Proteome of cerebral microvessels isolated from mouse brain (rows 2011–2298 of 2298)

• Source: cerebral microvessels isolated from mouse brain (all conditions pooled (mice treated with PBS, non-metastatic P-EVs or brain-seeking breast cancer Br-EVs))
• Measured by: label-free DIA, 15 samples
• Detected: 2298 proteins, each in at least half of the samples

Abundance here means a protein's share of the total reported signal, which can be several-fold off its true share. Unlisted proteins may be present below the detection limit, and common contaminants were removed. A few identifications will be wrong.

rank	symbol	share (ppm)	detected in
2011	Clcn2	8.6	13/15
2012	Acbd3	8.6	14/15
2013	Atp6v1g2	8.6	14/15
2014	Dock4	8.5	12/15
2015	Caskin1	8.5	12/15
2016	Mgat1	8.5	15/15
2017	Agap2	8.5	15/15
2018	Cttnbp2nl	8.5	14/15
2019	Ahsa1	8.5	14/15
2020	Csnk1g2/Csnk1g3	8.5	10/15
2021	Ogdhl	8.4	11/15
2022	S100a11	8.4	14/15
2023	Myo1e	8.4	10/15
2024	Itpr2	8.4	14/15
2025	Ptges2	8.4	12/15
2026	Sec62	8.3	10/15
2027	Ptgis	8.3	12/15
2028	Adam23	8.3	9/15
2029	Wfs1	8.3	15/15
2030	Git2	8.2	15/15
2031	Rpl26	8.2	12/15
2032	Bckdhb	8.2	14/15
2033	Ipo5	8.2	14/15
2034	Gtf3c3	8.2	13/15
2035	Purb	8.1	12/15
2036	Sec14l2	8.1	13/15
2037	Scn2a	8.1	9/15
2038	Ptprn2	8	15/15
2039	Lasp1	8	15/15
2040	Slc8a1	8	9/15
2041	Daam2	8	11/15
2042	Prkce	7.9	14/15
2043	Dclk1	7.9	15/15
2044	Golim4	7.9	14/15
2045	Mmut	7.8	11/15
2046	Celf2	7.8	14/15
2047	Iscu	7.8	15/15
2048	Psmb10	7.8	9/15
2049	Abcd3	7.8	13/15
2050	Rbm10	7.8	9/15
2051	Trim25	7.8	13/15
2052	Rbm12b2/Rbm12b1	7.8	11/15
2053	Snx1	7.8	14/15
2054	Arf4	7.7	10/15
2055	Mdm1	7.7	11/15
2056	Las1l	7.7	12/15
2057	Slc39a12	7.7	13/15
2058	Eif2s1	7.6	8/15
2059	Lemd3	7.6	14/15
2060	Ptma	7.6	14/15
2061	Hnrnpa0	7.5	12/15
2062	Kif13b	7.5	13/15
2063	Slc17a7	7.5	12/15
2064	Ptprk	7.5	14/15
2065	Cstb	7.5	12/15
2066	Scrib	7.5	14/15
2067	Cstf3	7.5	13/15
2068	Jak1	7.5	14/15
2069	Sbf1	7.5	14/15
2070	Sgpl1	7.5	14/15
2071	Rsl1d1	7.4	13/15
2072	Rgs7	7.4	14/15
2073	Oas2	7.4	13/15
2074	Adcy4	7.4	12/15
2075	Pnkd	7.4	10/15
2076	Pcmt1	7.3	14/15
2077	Usp39	7.3	13/15
2078	Plod1	7.3	14/15
2079	Mfap1a/Mfap1b	7.3	14/15
2080	Gdap1	7.3	13/15
2081	Elp3	7.3	11/15
2082	Akap12	7.2	15/15
2083	Nipbl	7.2	13/15
2084	Crnkl1	7.2	13/15
2085	Cpne6	7.2	14/15
2086	Ripor1	7.1	13/15
2087	Usp6nl	7	13/15
2088	Pogz	7	11/15
2089	Ppp1r12c	7	14/15
2090	Vps11	7	10/15
2091	L1cam	7	13/15
2092	Synj1	7	11/15
2093	Ndel1	7	13/15
2094	Kif1a	7	13/15
2095	Prkag2	7	12/15
2096	Myorg	6.9	10/15
2097	Psme1	6.9	13/15
2098	Gbp2	6.9	9/15
2099	Aldh1l1	6.9	10/15
2100	Gtf3c1	6.9	8/15
2101	Ssrp1	6.8	14/15
2102	Scfd1	6.8	10/15
2103	Mta1	6.8	14/15
2104	Susd2	6.7	14/15
2105	Mcm3ap	6.7	11/15
2106	Tril	6.7	13/15
2107	Tgfbr2	6.6	11/15
2108	Gipc1	6.6	13/15
2109	Ralgapa1	6.6	9/15
2110	Washc5	6.6	14/15
2111	Pik3r4	6.6	14/15
2112	Ptpn11	6.6	13/15
2113	Icam1	6.5	9/15
2114	Cyp51a1	6.5	12/15
2115	Pdcd11	6.5	12/15
2116	Ints5	6.4	11/15
2117	Phyhip	6.4	9/15
2118	Abcb8	6.4	12/15
2119	Pgm1	6.3	12/15
2120	Tppp	6.3	11/15
2121	Ppm1e	6.3	12/15
2122	Coro2b	6.3	13/15
2123	Astn1	6.2	10/15
2124	Sptlc2	6.2	10/15
2125	Arfgap1	6.2	12/15
2126	Hook3	6.2	9/15
2127	Aqr	6.2	14/15
2128	Slc9a1	6.1	12/15
2129	Usp14	6.1	9/15
2130	Dlg2	6.1	10/15
2131	Cyb5b	6.1	9/15
2132	Gtf3c4	6.1	13/15
2133	Lnpk	6.1	12/15
2134	Itgb5	6.1	10/15
2135	Msmo1	6	13/15
2136	Jph4	6	14/15
2137	Cnot10	6	13/15
2138	Ntng1	6	14/15
2139	Ep400	5.9	13/15
2140	Trip6	5.9	14/15
2141	Adam17	5.9	15/15
2142	Pde8b	5.9	15/15
2143	Virma	5.8	14/15
2144	Prkar1b	5.8	13/15
2145	Dhx30	5.7	11/15
2146	Golga2	5.7	12/15
2147	D2hgdh	5.7	13/15
2148	Ttll12	5.6	13/15
2149	Ube2l3	5.6	11/15
2150	Dnajc6	5.6	15/15
2151	Dpp3	5.6	10/15
2152	Gltp	5.5	13/15
2153	Cops5	5.5	15/15
2154	Pnpla6	5.5	9/15
2155	Erbin	5.5	12/15
2156	Snx4	5.5	12/15
2157	Ccdc9	5.5	11/15
2158	Nebl	5.4	15/15
2159	Upf2	5.4	13/15
2160	Mrpl39	5.4	9/15
2161	Magi1	5.4	9/15
2162	Cep128	5.4	12/15
2163	Dip2b	5.4	12/15
2164	Nrm	5.3	13/15
2165	Cybc1	5.3	10/15
2166	Cbr3	5.3	12/15
2167	Srr	5.2	14/15
2168	Atrn	5.2	12/15
2169	Mms19	5.2	10/15
2170	Myo10	5.2	11/15
2171	Clybl	5.1	11/15
2172	Skt	5.1	13/15
2173	Osbpl1a	5.1	13/15
2174	Nrdc	5	14/15
2175	Atp2c1	5	10/15
2176	Med23	4.9	13/15
2177	Clcc1	4.9	14/15
2178	Yars1	4.9	13/15
2179	Srsf4	4.9	13/15
2180	Wdr36	4.9	10/15
2181	Emb	4.7	10/15
2182	Sez6l2	4.7	11/15
2183	H2-Q10	4.6	11/15
2184	Pafah1b2	4.6	14/15
2185	Trappc12	4.5	10/15
2186	Ralgapb	4.5	14/15
2187	Relch	4.4	11/15
2188	Mbd3	4.3	13/15
2189	Rab3d	4.3	13/15
2190	Ranbp9	4.3	13/15
2191	Snx3	4.2	11/15
2192	Dhx8	4.2	14/15
2193	Kalrn	4.2	14/15
2194	Fubp3	4.2	12/15
2195	Psmd11	4.1	10/15
2196	P4ha1	4.1	13/15
2197	Acbd5	4.1	14/15
2198	Taf4	4	11/15
2199	Gm19935	4	12/15
2200	Fryl	4	8/15
2201	Dnajc16	4	12/15
2202	Gad1	4	12/15
2203	Vcan	4	9/15
2204	Capg	3.9	8/15
2205	Aak1	3.9	11/15
2206	Serpini1	3.9	12/15
2207	Scaf4	3.9	9/15
2208	Gria1	3.8	13/15
2209	Slc4a2	3.7	13/15
2210	Rhbdf2	3.7	13/15
2211	Slc33a1	3.7	14/15
2212	Smarcd3	3.7	9/15
2213	Cd9	3.6	8/15
2214	Sipa1l2	3.6	9/15
2215	Os9	3.5	11/15
2216	Uso1	3.5	10/15
2217	Ppm1f	3.5	13/15
2218	Cemip2	3.4	10/15
2219	Zcchc8	3.4	12/15
2220	Glipr2	3.4	12/15
2221	Cct7	3.4	9/15
2222	Fnbp1l	3.4	9/15
2223	Fmod	3.3	10/15
2224	Arid2	3.3	12/15
2225	Map7d1	3.3	9/15
2226	Appl1	3.3	10/15
2227	Grm2	3.3	10/15
2228	Comp	3.2	9/15
2229	Cox15	3.2	14/15
2230	Adgrl1	3.2	10/15
2231	Pcnt	3.1	9/15
2232	Smtn	3.1	8/15
2233	Wbp11	3.1	12/15
2234	Pde1a	3.1	9/15
2235	Kcna1	3.1	12/15
2236	Arhgef17	3	10/15
2237	Dst	3	9/15
2238	Slc4a10	2.9	10/15
2239	Kit	2.9	11/15
2240	Tbc1d4	2.7	14/15
2241	Nptx1	2.7	9/15
2242	Pitpnm2	2.7	9/15
2243	Bcs1l	2.7	11/15
2244	Lmod1	2.7	8/15
2245	Urb1	2.6	10/15
2246	Bptf	2.6	12/15
2247	Sec16a	2.5	11/15
2248	Vps13a	2.5	10/15
2249	Armc6	2.5	14/15
2250	Srrm1	2.5	9/15
2251	Gatc	2.5	9/15
2252	Sin3b	2.5	11/15
2253	Spag9	2.5	10/15
2254	Polr2a	2.4	11/15
2255	Mad1l1	2.4	10/15
2256	Procr	2.4	10/15
2257	Gsk3a	2.4	9/15
2258	Cyfip2	2.4	11/15
2259	Atcay	2.4	10/15
2260	Adk	2.3	12/15
2261	Api5	2.3	8/15
2262	Scamp3	2.3	13/15
2263	Sptbn4	2.2	10/15
2264	Fsd1	2.1	8/15
2265	Calb1	2.1	8/15
2266	Sh3bp4	2	9/15
2267	Rock1	2	8/15
2268	Grin1	2	9/15
2269	Cpt1c	2	10/15
2270	Cimap1b	2	8/15
2271	Slc14a1	1.9	9/15
2272	Dcakd	1.9	12/15
2273	Anks1a	1.8	10/15
2274	Dhx38	1.8	8/15
2275	Cetn2	1.8	10/15
2276	Terf2ip	1.8	9/15
2277	Tmem121b	1.7	9/15
2278	Mboat2	1.6	11/15
2279	Cnksr2	1.6	9/15
2280	Tiprl	1.5	10/15
2281	Rbm5	1.5	9/15
2282	Zc3hav1	1.5	8/15
2283	Casq2	1.5	9/15
2284	Fscn1	1.5	8/15
2285	Pald1	1.3	14/15
2286	Rigi	1.3	9/15
2287	Parp4	1.3	8/15
2288	Clip2	1.3	8/15
2289	Grm5	1.3	9/15
2290	Homer3	1.2	8/15
2291	Srgap2	1.2	9/15
2292	Magi3	1.2	9/15
2293	Rasgrp3	1.2	10/15
2294	Nod1	1.1	9/15
2295	Gprin1	1.1	9/15
2296	Grb10	1	11/15
2297	Coq6	0.88	9/15
2298	Smpd3	0.53	8/15